# TGGT1_363030 (Rhoptry protein ROP8) in Toxoplasma gondii

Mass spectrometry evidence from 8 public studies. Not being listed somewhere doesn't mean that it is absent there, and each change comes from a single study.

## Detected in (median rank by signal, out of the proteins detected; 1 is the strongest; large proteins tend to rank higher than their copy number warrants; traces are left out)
  tachyzoites | no. 29 of 4400 (3 studies, 27 to 100)
  cultured cells | no. 49 of 2600 (1 study)

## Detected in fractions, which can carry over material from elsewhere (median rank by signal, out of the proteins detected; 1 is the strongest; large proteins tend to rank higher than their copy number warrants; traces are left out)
  tachyzoites, ectosomes | no. 7 of 230 (1 study)
  tachyzoites, exosomes | no. 9 of 320 (1 study)
  tachyzoites, cytoskeleton | no. 19 of 980 (1 study)
  tachyzoites, secreted proteins | no. 46 of 610 (1 study)
  tachyzoites, vesicle-depleted supernatant | no. 55 of 510 (1 study)

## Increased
  Toxoplasma gondii infection vs uninfected — cultured human cells — quantified only in infected (n=6)

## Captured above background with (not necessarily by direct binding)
  SDHB-HA pull-down vs QCR2-HA pull-down — anti-HA immunoprecipitations from Toxoplasma gondii tachyzoites — 2.5-fold (n=4)